Title: Negative-ion lipid profile of azoxymethane-induced rat intestinal tumours

Azoxymethane (AOM) is a carcinogen that is metabolized in the liver to a DNA-methylating agent and is widely used to induce colon tumours in rats. The tumours were excised and analysed by reversed-phase LC-MS in negative-ion mode. This mode favours free fatty acids and acidic phospholipids.

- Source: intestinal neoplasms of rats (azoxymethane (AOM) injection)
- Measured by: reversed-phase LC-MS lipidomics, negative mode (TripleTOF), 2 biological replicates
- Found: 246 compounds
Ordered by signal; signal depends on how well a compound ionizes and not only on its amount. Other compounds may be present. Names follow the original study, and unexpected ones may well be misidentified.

- Arachidonic acid
- FA 18:1
- FA 16:0
- FA 18:0
- FA 18:2
- LPE 18:0
- FA 20:1
- PE P-38:4
- PE P-36:4
- FA 20:2
- FA 22:1
- PE P-38:5
- LPE 18:1
- PE P-40:4
- FA 22:0
- FA 20:0
- FA 22:3
- PC 34:1
- FA 24:1
- FA 24:0
- PS 36:1
- PC 32:0
- PC 36:4
- PC 38:4
- PE P-38:6
- PI 38:3
- PE P-38:3
- PE 38:6
- FA 22:2
- PI 38:4
- PS 38:4
- PE 40:4
- PE P-36:1
- PE P-40:5
- PE P-34:1
- PC 32:1
- PE 38:5
- PC 30:0
- PC 36:1
- PE P-40:3
- PC 34:2
- PC 36:2
- PS 40:4
- PE P-40:6
- LPE 22:0
- LPE 22:1
- FA 24:2
- PE P-36:2
- FA 24:3
- PC 36:3
- PC 40:8
- PE P-42:4
- PE 36:2
- PE 36:4
- PC 38:5
- PE 34:1
- PG 34:1
- PE P-42:5
- CL 74:7
- PC 38:3
- PE P-38:1
- PE 40:5
- PS 40:5
- PC 32:2
- PG 40:6
- CL 82:9
- PI 34:1
- PS 38:3
- PC 31:0
- PC 38:6
- PC 28:0
- PC 40:4
- PC 38:2
- PE 36:3
- PE 30:0
- PC 34:4
- PS 40:6
- PE 40:1
- PS 36:2
- PE 42:1
- PE P-40:2
- PG 44:9
- PC 30:1
- PE P-36:0
- PC 40:1
- PE 40:7
- PC 40:5
- PI 36:4
- PC 38:1
- PC 34:3
- CL 72:6
- PC 33:1
- PE 40:3
- PG 36:2
- PE 38:1
- LPE 20:2
- PC 29:0
- PE 35:4
- PG 40:7
- PG 40:5
- PG 38:5
- LPE 19:0
- PE P-36:5
- PC 36:5
- PC 36:0
- PE 40:2
- PE P-34:0
- PS 40:1
- PA 40:5
- PG 44:11
- PC 40:2
- PG 44:10
- CL 72:7
- PE 34:2
- PC 31:1
- PI 38:5
- PE 42:5
- CL 70:5
- PI 36:2
- PC 42:1
- CL 72:5
- PE 42:4
- PC 42:2
- PI 36:1
- CL 78:1
- PG 42:8
- CL 70:3
- LPE 22:4
- CL 74:8
- PE 38:2
- PC 35:4
- PG 42:9
- PG 35:1
- PE P-32:0
- PG 38:4
- PG 36:1
- PE 32:1
- PS 42:5
- PG 44:8
- PS 38:1
- LPE 22:2
- PI 36:3
- PE 42:2
- PC 40:6
- PC 33:2
- PS 35:1
- PC 42:5
- PG 36:3
- PS 34:1
- PC 35:1
- LPE 16:1
- PG 40:8
- CL 74:9
- PE 44:4
- PC 36:6
- PC 37:4
- PI 34:2
- PC 40:3
- PC 40:7
- PG 44:12
- PS 40:2
- PI 40:5
- PE 33:2
- PE 34:3
- PC 44:4
- PE 37:4
- PG 40:4
- PI 40:4
- PE 44:5
- PG 38:6
- PE 37:5
- PA 38:4
- PS 38:2
- PE P-42:6
- PG 34:2
- PC 35:3
- CL 74:6
- PG 42:7
- PS 39:4
- CL 76:9
- PE 36:0
- PG 42:10
- CL 70:4
- CL 74:5
- PC 33:0
- PE 39:6
- PE 35:1
- PC 44:5
- CL 72:8
- PC 42:3
- CL 72:4
- PS 37:1
- PE 42:3
- PA 36:1
- LPE 20:3
- PC 31:2
- PI 40:6
- CL 68:2
- PC 41:1
- PE 32:0
- PE 40:8
- PS 38:5
- CL 76:10
- PG 38:3
- PI 39:4
- PE 43:4
- PE 41:1
- PG 36:4
- PC 30:2
- LPE 22:5
- PC 32:4
- PE 39:4
- PG 33:0
- PE 35:2
- PC 27:0
- PA 38:2
- PE P-33:1
- PC 35:2
- PC 37:5
- PG 32:0
- PE 37:1
- PE 39:1
- CL 66:3
- CL 76:11
- PA 36:2
- PG 38:2
- PI 32:1
- PC 26:0
- PE 32:2
- PS 36:4
- PG 33:1
- PI 38:6
- CL 78:11
- PE 36:6
- CL 68:1
- PE 37:2
- CL 78:12
- PG 42:11
- PC 43:4
- PA 38:5
- PG 32:1
- PE 31:0
- CL 76:12
- PA 34:1
- PS 41:6
- LPE 20:5

Arachidonic acid is the top-ranked signal, ahead of oleate and palmitate. Lysophosphatidylethanolamine 18:0 ranks high, above most intact phospholipids.